**cyp-31a2 (CYtochrome P450 family) in Caenorhabditis elegans [G5EGT6]**

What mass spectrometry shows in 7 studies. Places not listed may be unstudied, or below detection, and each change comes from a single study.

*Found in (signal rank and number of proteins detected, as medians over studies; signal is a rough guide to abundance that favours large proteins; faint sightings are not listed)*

• gonad: rank 1500 of 2700 (1 study)
• young adult: rank 2700 of 5400 (1 study)
• whole organism: rank 2300 of 3700 (4 studies, 1800 to 2900)

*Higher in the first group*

• 1-day-old adult Caenorhabditis elegans wild-type worms | cisplatin (300 ug/ml, 6 h) vs untreated | 1.5x (n=4)
• 1-day-old adult Caenorhabditis elegans sek-1 mutant worms | cisplatin (300 ug/ml, 6 h) vs untreated, in sek-1 mutants | 1.6x (n=4)

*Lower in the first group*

• whole adult Caenorhabditis elegans worms fed E. coli HT115 | adult day 12 vs adult day 2, both control RNAi | 1.6x (n=5)
• whole 4-day-old adult Caenorhabditis elegans EG1285 unc-47p::GFP GABAergic reporter worms | 200 µg/mL silica nanoparticles vs water mock control | 1.7x (n=6)
• whole wild-type Caenorhabditis elegans worms grown on E. coli | metformin (100 mM) vs untreated, in wild-type worms | 1.6x (n=3)

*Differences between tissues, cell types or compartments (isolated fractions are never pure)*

• Caenorhabditis elegans | gonad vs intestine, tissue pooled from five worms | quantified only in gonad, 5 worms (n=4)